Aedes aegypti 5566309 – Pyruvate dehydrogenase E1 component subunit alpha [A0A1S4FA91]

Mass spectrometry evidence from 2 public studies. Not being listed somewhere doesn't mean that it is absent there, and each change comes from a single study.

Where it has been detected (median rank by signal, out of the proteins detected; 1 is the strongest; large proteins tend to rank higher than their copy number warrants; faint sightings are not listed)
  Aag-2 cells — rank 290 of 1400 (1 study)
  Aag-2 cells (Aedes aegypti with Chikungunya virus) — rank 270 of 1300 (1 study)
  testis (Aedes aegypti with Wolbachia pipientis) — rank 470 of 2400 (1 study)

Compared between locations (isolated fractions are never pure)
  early embryo vs testis [Aedes aegypti]: 6.4x lower (n=3)